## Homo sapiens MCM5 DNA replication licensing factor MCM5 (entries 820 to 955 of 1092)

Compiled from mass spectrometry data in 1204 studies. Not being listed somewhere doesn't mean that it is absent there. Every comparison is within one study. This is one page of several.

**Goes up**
- human HEK293T cells; cysteine-free vs cysteine-containing medium, LRRC58 siRNA: 1.7× (n=3)
- human HFF-1 foreskin fibroblasts; HCMV infection (72 h) vs mock, in ZAP knockout cells: 1.6× (n=4)
- human induced pluripotent stem cells 201B7 vs human dermal fibroblasts HDF1388 in culture; iPSC 201B7 vs parental dermal fibroblasts: 14× (n=3)
- laser-microdissected inner epidermis (excluding stratum corneum) of human skin biopsies; lesional vs non-lesional skin of psoriasis patients: 1.6× (n=8)
- laser-microdissected inner epidermis (excluding stratum corneum) of human skin biopsies; lesional psoriasis skin vs healthy control skin: 1.8× (n=8)
- small extracellular vesicles from the supernatant of human iPSC-derived astrocytes; JC polyomavirus infection (day 14) vs mock infection: quantified only in JCPyV D14 (n=4)
- small extracellular vesicles from the supernatant of human iPSC-derived astrocytes; JC polyomavirus infection (day 21) vs mock infection: quantified only in JCPyV D21 (n=4)
- human induced pluripotent stem cells differentiated into keratinocytes in culture; passage 0 vs day 17 of differentiation: 1.7× (n=5)
- human K029A melanoma cells; chronic BRAF-inhibitor resistant vs parental, both DMSO-treated: 1.7× (n=3)
- human KGN granulosa tumor cells; PUM2 siRNA vs non-targeting siRNA: 1.8× (n=3)
- kidney organoids differentiated from human induced pluripotent stem cells; day 34 vs day 22 of differentiation: 1.6× (n=3)
- liver tissue from patients with hepatocellular carcinoma; hepatocellular carcinoma tumor vs adjacent non-tumor tissue: 8.1× (n=124)
- liver tissue of hepatocellular carcinoma patients; hepatocellular carcinoma tumor vs matched adjacent non-tumor tissue: 15× (n=8)
- lung tissue of non-small cell lung cancer patients; lung tumor vs normal tumor-adjacent tissue: 2.5× (n=25)
- early-stage non-small cell lung cancer tumours; squamous cell carcinoma vs adenocarcinoma: 1.5× (n=32)
- early-stage non-small cell lung cancer tumours; large cell carcinoma vs adenocarcinoma: 1.5× (n=22)
- early-stage non-small cell lung cancer tumours; large cell neuroendocrine carcinoma vs adenocarcinoma: 2.3× (n=10)
- primary non-small cell lung tumours from patients; squamous cell carcinoma vs adenocarcinoma: 2.9× (n=24)
- human MDA-MB-231 breast cancer cells; actinomycin D (18 h) vs untreated: 2× (n=5)
- in vitro polarized macrophages derived from blood monocytes of healthy donors; M1 polarization (LPS + IFN-gamma) vs M2 polarization (IL-4 + IL-13): quantified only in M1 macrophages (n=3)
- neurons differentiated from human pluripotent stem cells; fragile X syndrome vs control: 1.9× (n=4)
- laser-microdissected cells from formalin-fixed prostate tissue of a patient with signet ring cell carcinoma; signet ring carcinoma cells vs non-cancerous epithelial cells: 11× (n=3)
- human induced pluripotent stem cell-derived retinal pigment epithelium monolayers; 12 h after enzymatic dissociation vs undissociated monolayer: 1.4× (n=3)
- human induced pluripotent stem cell-derived retinal pigment epithelium monolayers; 48 h after enzymatic dissociation vs undissociated monolayer: 3.6× (n=3)
- human RPE1 cells arrested in G1 with palbociclib; palbociclib alone (enlarged) vs palbociclib plus Torin1 for 6 days: 2.5× (n=3)
- human RPE1 cells arrested in G1 with palbociclib; enlarged cells vs contact-inhibited cells, both in palbociclib for 6 days: 3.5× (n=3)
- proteinase K-resistant amyloid-enriched pellet from human RT4 bladder cancer cells; formic acid vs water resuspension of the pellet: 9.6× (n=3)
- single-cell-derived spheroids of human SW620 colorectal cancer cells vs single-cell-derived spheroids of human SW480 colorectal cancer cells; SW620 (lymph node metastasis-derived) vs SW480 (primary tumour-derived): 1.5× (n=11)
- PMA-differentiated human THP-1 macrophages; MVA infection (12 h) vs mock-infected (12 h): 1.6× (n=2)
- PMA-differentiated human THP-1 macrophages; MVA infection with cytosine arabinoside (12 h) vs mock-infected (12 h): 1.6× (n=2)
- culture supernatant of human U937 cells; TNF plus Smac mimetic plus IDN-6556 (7 h) vs untreated: 2× (n=4)

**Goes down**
- human 1BR3-hTERT immortalized fibroblasts; 6 Gy irradiation (48 h) vs untreated, in PBRM1 knockout cells: 3.1× (n=2)
- human A375 melanoma cells; vemurafenib (24 h) vs untreated: 1.6× (n=3)
- human A549 lung adenocarcinoma cells; dexamethasone (1 µM, 48 h) vs untreated: 1.6× (n=4)
- human A549 lung carcinoma cells; cisplatin vs dimethylformamide vehicle: 2.5× (n=5)
- human A549 lung carcinoma cells; 4 Gy ionizing radiation vs unirradiated, both control siRNA: 1.6× (n=3)
- human A549 lung carcinoma cells; 4 Gy ionizing radiation vs unirradiated, both PRDX6 knockdown: 1.7× (n=3)
- human A673 Ewing sarcoma cells with doxycycline-inducible EWSR1-FLI1 shRNA; doxycycline-induced EWSR1-FLI1 knockdown vs untreated: 1.7× (n=3)
- differentiated polarized monolayers of human ARPE-19 cells; LPS (24 h) vs untreated: 1.3× (n=3)
- human ASC/TERT1 adipose-derived mesenchymal stem cells carrying an empty vector; osteogenic induction for 14 days vs growth medium (day 0), mock control cells: 2× (n=3)
- human ASC/TERT1 adipose-derived mesenchymal stem cells carrying a control shRNA vector; osteogenic induction for 14 days vs growth medium (day 0), control shRNA cells: 1.8× (n=3)
- primary human brain microvascular endothelial cells expanded in culture; 100 µM paraquat (24 h) vs untreated: 1.6× (n=3)
- human BT474 breast cancer cells; 20 µM E2 vs untreated: 1.7× (n=4)
- human cerebral organoids derived from stem cells; day 25 vs day 0 of differentiation: 1.6× (n=4)
- human cerebral organoids derived from stem cells; day 43 vs day 0 of differentiation: 1.8× (n=4)
- human cerebral organoids derived from stem cells; day 70 vs day 0 of differentiation: 2.6× (n=4)
- human cerebral organoids derived from stem cells; day 120 vs day 0 of differentiation: 2.6× (n=4)
- human CHLA-25 Ewing sarcoma cells with doxycycline-inducible EWSR1-ERG shRNA; doxycycline-induced EWSR1-ERG knockdown vs untreated: 1.5× (n=3)
- differentiated epithelial cells of human colon organoids grown in vitro vs stem cells of human colon organoids grown in vitro; differentiated cells vs stem cells: 1.7× (n=3)
- cortical neurons differentiated from human induced pluripotent stem cells vs neural progenitor cells differentiated from human induced pluripotent stem cells; neurons vs neural progenitor cells: 4× (n=6)
- 10-week cortical organoids differentiated from human induced pluripotent stem cells vs human induced pluripotent stem cells (UCLiOO017-A-1 line); cortical organoids (IDMA medium) vs undifferentiated iPSCs: 21× (n=3)
- 10-week cortical organoids differentiated from human induced pluripotent stem cells vs human induced pluripotent stem cells (UCLiOO017-A-1 line); cortical organoids (BrainPhys medium) vs undifferentiated iPSCs: 22× (n=3)
- CT5-3hTERT cancer-associated fibroblast spheroids; everolimus vs DMSO: 2.6× (n=3)
- CT5-3hTERT cancer-associated fibroblast spheroids; luminespib vs DMSO: 3.3× (n=3)
- CT5-3hTERT cancer-associated fibroblast spheroids; omipalisib vs DMSO: 2.9× (n=3)
- normal human dermal fibroblasts cultured in vitro; conversion into adipocyte-like cells vs non-converted fibroblasts: 9.5× (n=6)
- human neural stem cells differentiated in culture for 14 days vs human neural stem cells in culture; 14 days of differentiation (PBS) vs undifferentiated: 2.2× (n=3)
- human neocortex-derived neuroepithelial stem cell cultures; 30 days of differentiation vs undifferentiated stem cells: 9.9× (n=3)
- human neocortex-derived neuroepithelial stem cell cultures; 60 days of differentiation vs undifferentiated stem cells: 20× (n=3)
- human neocortex-derived neuroepithelial stem cell cultures; 90 days of differentiation vs undifferentiated stem cells: 18× (n=3)
- human neocortex-derived neuroepithelial stem cell cultures; 120 days of differentiation vs undifferentiated stem cells: 22× (n=2)
- conditioned medium of human DiFi colorectal cancer cells; 3D bioreactor vs 2D plate culture, exomeres: quantified only in Exomere 2D (n=3)
- embryoid bodies differentiated from human HS980 embryonic stem cells vs human HS980 embryonic stem cells; embryoid body differentiation vs undifferentiated stem cells: 1.4× (n=3)
- human EW-22 Ewing sarcoma cells with doxycycline-inducible EWSR1-FLI1 shRNA; doxycycline-induced EWSR1-FLI1 knockdown vs untreated: 2.7× (n=3)
- human EW-3 Ewing sarcoma cells with doxycycline-inducible EWSR1-ERG shRNA; doxycycline-induced EWSR1-ERG knockdown vs untreated: 1.8× (n=3)
- human GSC456 glioblastoma stem cells; YRDC knockdown vs control knockdown, both in high threonine medium: 1.4× (n=4)
- human H1944 lung adenocarcinoma cells grown after hormone deprivation; hydrocortisone (2.75 µM, 48 h) vs vehicle: 1.8× (n=3)
- human HCC827 lung adenocarcinoma cells; gefitinib-resistant HCC827/GR vs parental HCC827: 3× (n=3)
- human HEK293 cells; COX6B1 knockout vs wild type: 1.6× (n=3)
- human HEK293 cells; ATP5F1B knockout vs wild type: 1.6× (n=3)
- human induced pluripotent stem cells undergoing hepatogenic differentiation; day 12 of hepatogenic differentiation vs day 0 undifferentiated: 11× (n=4)
- human induced pluripotent stem cells undergoing hepatogenic differentiation; day 12 of HC3X differentiation vs day 0 undifferentiated: 11× (n=4)
- human induced pluripotent stem cells undergoing hepatogenic differentiation; day 20 of HC3X differentiation vs day 0 undifferentiated: 13× (n=4)
- human HepG2 cells; simvastatin (25 µM, 48 h) vs vehicle control: 4.1× (n=3, technical repeats)
- human embryonic stem cell-derived skeletal muscle myotubes (GENEA016 line) differentiated in culture; testosterone, follistatin and myokine cocktail combined vs untreated: 1.6× (n=3)
- human embryonic stem cell-derived skeletal muscle myotubes (GENEA016 line) differentiated in culture; follistatin vs untreated: 1.8× (n=3)
- human HT-1080 fibrosarcoma cells; miR-940 overexpression vs control pre-miR transfection: 1.8× (n=4)
- human HT29 colorectal cancer cells; PHD2 and GSTP1 double knockout vs control: 2.7× (n=3)
- human HT-29 colorectal adenocarcinoma cells; 50 µM mitragynine (24 h) vs DMSO vehicle: 1.7× (n=5)
- human hTERT RPE-1 retinal pigment epithelial cells; ionizing radiation-induced senescence vs proliferating cells: 16× (n=4)
- human imBMEP-A immortalized bone marrow erythroid progenitor cells; day 7 vs day 0 of differentiation: 3.4× (n=8)
- NP-40-insoluble fraction of human IMR90 lung fibroblasts; replicative senescent vs proliferative: 2.7× (n=4)
- NP-40-insoluble fraction of human IMR90 lung fibroblasts; replicative senescent vs proliferative, both ATP-supplemented: 2.7× (n=4)
- NP-40-soluble fraction of human IMR90 lung fibroblasts; replicative senescent vs proliferative: 2.8× (n=4)
- NP-40-soluble fraction of human IMR90 lung fibroblasts; replicative senescent vs proliferative, both ATP-supplemented: 3× (n=4)
- total lysate of human IMR90 lung fibroblasts; replicative senescent vs proliferative: 2.5× (n=4)
- proliferative early-passage human IMR90 lung fibroblasts; Inflachromene (5 days) vs untreated: 17× (n=3)
- proliferative early-passage human IMR90 lung fibroblasts; serum starvation (0.01% FBS, 1 day) vs complete medium: 4.2× (n=3)
- proliferative early-passage human IMR90 lung fibroblasts; hydrogen peroxide (2 h, lysed 24 h later) vs untreated: 1.5× (n=3)
- human IMR90 lung fibroblasts; replicative senescence vs proliferative cells: 1.8× (n=4)
- human IMR90 lung fibroblasts; replicative senescence vs proliferative: 1.6× (n=4)
- human IMR90 lung fibroblasts; replicative senescence vs proliferative, both treated with 8 uM Bortezomib for 4 h: 1.6× (n=4)
- induced hepatocytes differentiated from human iPSCs in culture vs human induced pluripotent stem cells; induced hepatocytes vs iPSCs, both control: 8.6× (n=5)
- human hiPSC-derived Ngn2-induced neurons vs human hiPSCs; Ngn2-induced neurons (18 days) vs hiPSCs: 5.3× (n=2)
- H9 human embryonic stem cells differentiating into induced neurons by NGN2 induction; day 2 vs day 0 of neuronal differentiation: 1.3× (n=2)
- H9 human embryonic stem cells differentiating into induced neurons by NGN2 induction; day 4 vs day 0 of neuronal differentiation: 1.6× (n=2)
- H9 human embryonic stem cells differentiating into induced neurons by NGN2 induction; day 6 vs day 0 of neuronal differentiation: 1.8× (n=2)
- H9 human embryonic stem cells differentiating into induced neurons by NGN2 induction; day 8 vs day 0 of neuronal differentiation: 2× (n=2); this study has 2 more such comparisons
- human iPSC-derived NGN2-induced glial-free excitatory neurons (igNeurons) differentiated from iPSCs; 9 days of differentiation vs undifferentiated iPSCs: 25× (n=3)
- human iPSC-derived NGN2-induced glial-free excitatory neurons (igNeurons) differentiated from iPSCs; day 15 vs day 9 of differentiation: 17× (n=3)
- human iPSC-derived NGN2-induced glial-free excitatory neurons (igNeurons) differentiated from iPSCs; day 40 neurons vs undifferentiated iPSCs: quantified only in iPSC day 0 (n=3)
- human iPSC-derived cells carrying doxycycline-inducible NGN2, cultured feeder-free; day 7 of neuronal induction vs undifferentiated iPSCs: 12× (n=3)
- human iPSC-derived cells carrying doxycycline-inducible NGN2, cultured feeder-free; day 14 of neuronal induction vs undifferentiated iPSCs: 4.3× (n=3)
- human iPSC-derived cardiomyocytes; day 60 vs day 5 of maturation, cTnC D65A mutant: 2.5× (n=3)
- human iPSC-derived endothelial cells vs human induced pluripotent stem cells; iPSC-derived endothelial cells (day 21) vs undifferentiated iPSCs: 35× (n=3)
- human induced pluripotent stem cells differentiated into keratinocytes in culture; day 17 of differentiation vs day 0: 5.6× (n=5)
- human KOLF2.1J iPSCs differentiated into neurons in culture; day 7 of neuronal differentiation vs undifferentiated iPSCs: 8.6× (n=5)
- human KOLF2.1J iPSCs differentiated into neurons in culture; day 10 of neuronal differentiation vs undifferentiated iPSCs: 18× (n=5)
- human KOLF2.1J iPSCs differentiated into neurons in culture; day 14 of neuronal differentiation vs undifferentiated iPSCs: 21× (n=5)
- human KOLF2.1J iPSCs differentiated into neurons in culture; day 21 of neuronal differentiation vs undifferentiated iPSCs: 15× (n=5)
- human KOLF2.1J iPSCs differentiated into neurons in culture; day 28 of neuronal differentiation vs undifferentiated iPSCs: 17× (n=5)
- human NGN3-inducible iPSC-derived neurons (NGN3m line) differentiated in culture; day 5 vs day 0 of doxycycline-induced NGN3 differentiation: 2.1× (n=3)
- human NGN3-inducible iPSC-derived neurons (NGN3m line) differentiated in culture; day 5 vs day 3 of doxycycline-induced NGN3 differentiation: 2× (n=3)
- human Ff-I01 iPSCs differentiated into hepatocyte-like cells in 2D culture; day 4 of differentiation vs day 0 iPSCs: 1.9× (n=2)
- human Ff-I01 iPSCs differentiated into hepatocyte-like cells in 2D culture; day 7 of differentiation vs day 0 iPSCs: 2.9× (n=3)
- human Ff-I01 iPSCs differentiated into hepatocyte-like cells in 2D culture; day 9 of differentiation vs day 0 iPSCs: 3× (n=3)
- human Ff-I01 iPSCs differentiated into hepatocyte-like cells in 2D culture; day 11 of differentiation vs day 0 iPSCs: 4.5× (n=3); this study has 3 more such comparisons
- human jejunal enteroids derived from adult stem cells; basal-out suspension culture vs Matrigel culture, both in differentiation medium for 6 days: 2.1× (n=4)
- human jejunal enteroids derived from adult stem cells; apical-out suspension culture vs Matrigel culture, both in differentiation medium for 6 days: 19× (n=4)
- lysosomes isolated by Lyso-IP from human K562 CRISPRi cells (total lysosomal extract); MYLIP knockdown vs non-targeting control: 1.3× (n=3)
- lysosomes isolated by Lyso-IP from human K562 CRISPRi cells (total lysosomal extract); ATP6V1E1 knockdown vs non-targeting control: 2.3× (n=3)
- human KGN granulosa tumor cells; 50 µM forskolin (24 h) vs ethanol solvent control: 1.7× (n=3)
- immortalized human KM155C25 skeletal muscle satellite cells; differentiation day 1 (24 h) vs proliferating myoblasts (day -1): 1.4× (n=3)
- immortalized human KM155C25 skeletal muscle satellite cells; differentiation day 2 (48 h) vs proliferating myoblasts (day -1): 2× (n=3)
- immortalized human KM155C25 skeletal muscle satellite cells; differentiation day 3 (72 h) vs proliferating myoblasts (day -1): 2.5× (n=3)
- immortalized human KM155C25 skeletal muscle satellite cells; differentiation day 4 (96 h) vs proliferating myoblasts (day -1): 2.7× (n=3)
- human LNCaP cells grown in charcoal-stripped serum medium; 10 nM R1881 vs ethanol vehicle: 3.9× (n=3)
- human LUHMES cells differentiated towards neurons in culture; day 15 of differentiation vs day 0, wild type: 5.6× (n=3)
- monocyte-derived myeloid cells from healthy human blood donors vs monocytes from healthy human blood donors; M1 macrophages vs monocytes: quantified only in Monocytes (n=3)
- human MCF10A cells; TGF-β1 (10 days) vs untreated: 1.5× (n=2)
- human MCF7 breast cancer cells; STARD7 shRNA knockdown vs control shRNA: 1.9× (n=3)
- human MDA-MB-231 breast cancer cells; PLXNB2 siRNA knockdown vs control siRNA, both as clusters: 1.7× (n=3)
- human MDA-MB-231 breast cancer cells; CD44 siRNA knockdown vs control: 1.5× (n=3)
- human MDA-MB-231 breast cancer cells; palbociclib (7 days) vs DMSO, in serum-containing medium: 2× (n=2)
- human MDA-MB-231 breast cancer cells; palbociclib (7 days) vs DMSO, serum-free medium for the last 24 h: 1.9× (n=3)
- human MDA-MB-231 triple-negative breast cancer cells; radioresistant vs parental (radiosensitive): 1.7× (n=3)